## ADAT3 – Probable inactive tRNA-specific adenosine deaminase-like protein 3, Homo sapiens [Q96EY9]

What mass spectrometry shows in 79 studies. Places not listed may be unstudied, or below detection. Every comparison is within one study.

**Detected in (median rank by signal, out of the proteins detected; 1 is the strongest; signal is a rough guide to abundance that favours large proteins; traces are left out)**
- IMR-90 cells: no. 2300 of 7500 (1 study)
- cardiac organoids: no. 2200 of 6600 (1 study)
- Flp-In 293 cells: no. 2700 of 7700 (1 study)
- VL-17A cells: no. 2700 of 6100 (1 study)
- HEK293 Flp-In cells: no. 3500 of 8400 (1 study)
- U2OS cells: no. 4000 of 8700 (1 study)
- AML cells: no. 3600 of 6600 (1 study)
- MFM223 and MDA-MB-231 cells: no. 3700 of 6900 (1 study)
- DAOY cells: no. 4100 of 7000 (1 study)
- SK-MEL-28 cells: no. 5100 of 11000 (1 study)
- HCT116 cells: no. 4300 of 7400 (4 studies, 3100 to 6800)
- prostate cancer cells: no. 4900 of 9600 (1 study)
- SK-MEL-2 cells: no. 4100 of 6600 (1 study)
- BT-549 cells: no. 4400 of 7500 (1 study)
- MD55A3 cells: no. 4500 of 7700 (1 study)
- K562 cells: no. 4600 of 7900 (6 studies, 2300 to 5600)
- MDA-MB-231 cells: no. 4100 of 6400 (1 study)
- LNCaP cells: no. 4800 of 8800 (1 study)
- Flp-In T-REx 293 cells: no. 4700 of 8300 (1 study)
- HepG2 cells: no. 4500 of 7500 (2 studies, 4400 to 4600)
- QBI-293 cells: no. 4500 of 7000 (1 study)
- HEK293 cells: no. 4600 of 7200 (15 studies, middle half 4100 to 4900)
- HEK293T cells: no. 4800 of 7600 (11 studies, middle half 4000 to 4900)
- SUM159PT cells: no. 4500 of 6400 (1 study)
- NCI-H929 cells: no. 5300 of 8500 (1 study)
- Jurkat cells: no. 5200 of 8000 (2 studies, 4500 to 5800)
- MV4-11 cells: no. 5300 of 8400 (2 studies, 4600 to 6000)
- Huh7 cells: no. 6100 of 11000 (1 study)
- embryonic stem cells: no. 5600 of 9000 (1 study)
- embryoid bodies: no. 5600 of 9000 (1 study)
- lymphoma cell lines: no. 5700 of 9100 (1 study)
- 1321N1 cells: no. 6200 of 11000 (1 study)
- induced pluripotent stem cells: no. 5600 of 8600 (2 studies, 4800 to 6400)
- SK-N-BE(2) cells: no. 5300 of 7600 (1 study)
- HAP1 cells: no. 5400 of 8000 (4 studies, 4600 to 6400)
- NCI-H660 cells: no. 5900 of 9500 (1 study)
- PC-3 cells: no. 5800 of 9000 (1 study)
- NALM-6 cells: no. 5600 of 8100 (1 study)
- foreskin fibroblasts: no. 5900 of 9000 (1 study)
- HT-1080 cells: no. 5900 of 8900 (1 study)
- trophectoderm-like cells: no. 5800 of 8600 (1 study)
- cultured cancer cells: no. 5800 of 8300 (1 study)
- JJN-3 cells: no. 5900 of 8400 (1 study)
- T-REx-293 cells: no. 6100 of 8900 (1 study)
- iPSC-derived cardiomyocytes: no. 7200 of 11000 (1 study)
- MDA-MB-468 cells: no. 7400 of 11000 (1 study)

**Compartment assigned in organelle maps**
- cytosol: NCI-H1568 cells, NCI-H2009 cells, NCI-H727 cells, HEK293 cells
- cytosol, including cytoskeleton: HCC827 cells, NCI-H322 cells

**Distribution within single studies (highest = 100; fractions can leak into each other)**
- BT-549 cells 100, SUM185PE cells 57, MDA-MB-231 cells 56, MDA-MB-453 cells 54, down to MDA-MB-468 cells 41

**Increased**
- hypoxia (1% O2, 1 week) vs normoxia (21% O2) [human HEK293 wild-type cells]: 1.6x (n=3)
- SW620 vs SW480 cells [human SW620 colorectal adenocarcinoma cells vs human SW480 colorectal adenocarcinoma cells]: 1.9x (n=3)

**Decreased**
- chronic heat stress 39 °C for 1 day vs 37 °C, wild type [human HEK293T cells]: 1.5x (n=3)
- chronic heat stress 39 °C for 4 days vs 37 °C, wild type [human HEK293T cells]: 2x (n=3)
- chronic heat stress 39 °C for 4 days vs 37 °C, Hsp90α knockout [human HEK293T cells]: 2.5x (n=3)
- chronic heat stress 39 °C for 4 days vs 37 °C, Hsp90β knockout [human HEK293T cells]: 1.9x (n=3)
- replicative senescent vs proliferative cells [human IMR90 lung fibroblasts]: 1.8x (n=4)
- replicative senescence vs proliferative cells [human IMR90 lung fibroblasts]: 1.7x (n=4)
- day 4 vs day 0 of neuronal differentiation [H9 human embryonic stem cells differentiating into induced neurons by NGN2 induction]: 1.9x (n=2)
- day 6 vs day 0 of neuronal differentiation [H9 human embryonic stem cells differentiating into induced neurons by NGN2 induction]: 2.6x (n=2)
- day 12 vs day 0 of neuronal differentiation [H9 human embryonic stem cells differentiating into induced neurons by NGN2 induction]: 2.1x (n=2)
- radioresistant vs parental (radiosensitive) [human MDA-MB-231 triple-negative breast cancer cells]: 1.8x (n=3)
- PC3 prostate cancer cells vs benign RWPE-1 cells, both in MEM [human PC3 prostate cancer cells vs human RWPE-1 benign prostate epithelial cells]: 1.7x (n=3)
- differentiation for 10 days vs undifferentiated, wild type [human SH-SY5Y neuroblastoma cells]: 1.5x (n=3)
- 2% DMSO vs N2B27 medium without DMSO [human naive pluripotent stem cells differentiated in 2D culture toward trophectoderm]: 1.5x

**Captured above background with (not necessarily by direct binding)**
- AMP-Rlig1 pull-down vs bead control, unstressed cells [pull-downs with recombinant AMP-Rlig1 from lysates of human HEK293 Rlig1-knockout cells vs pull-downs with beads alone from lysates of human HEK293 Rlig1-knockout cells]: quantified only in AMP-Rlig1 (n=3)

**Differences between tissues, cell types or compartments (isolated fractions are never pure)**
- nucleus vs cytosol, resting cells [Homo sapiens CD4+ T cells]: 3.3x lower (n=3)
- membrane/organelle fraction vs cytosol, resting cells [Homo sapiens CD4+ T cells]: 2.7x lower (n=3)